Neurospora crassa NCU00868 (N-acetyltransferase domain-containing protein) [Q7SFG3]

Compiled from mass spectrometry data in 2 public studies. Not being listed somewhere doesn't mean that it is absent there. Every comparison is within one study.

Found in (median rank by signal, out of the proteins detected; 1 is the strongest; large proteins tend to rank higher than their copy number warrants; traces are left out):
  mycelium | rank 1800 of 3600 (1 study)
  conidia | rank 2300 of 3600 (1 study)
  cultured cells | rank 2300 of 3600 (1 study)